## trmB, tRNA (guanine-N(7)-)-methyltransferase in Zymomonas mobilis

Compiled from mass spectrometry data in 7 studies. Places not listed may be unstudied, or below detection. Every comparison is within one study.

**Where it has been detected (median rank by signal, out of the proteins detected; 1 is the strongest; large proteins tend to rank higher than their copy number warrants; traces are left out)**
  cultured cells — no. 820 of 1500 (7 studies, 600 to 1100)

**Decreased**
  cellobiose-adapted growth vs glucose growth, in cell pellets of Zymomonas mobilis ZM4 expressing Caulobacter crescentus glycosyl hydrolase GH3: 2.5× (n=3)
  minimal vs rich medium, anaerobic, growth phase, in Zymomonas mobilis ZM4 cells grown in minimal medium with glucose vs Zymomonas mobilis ZM4 cells grown in rich medium with glucose: 1.6× (n=3)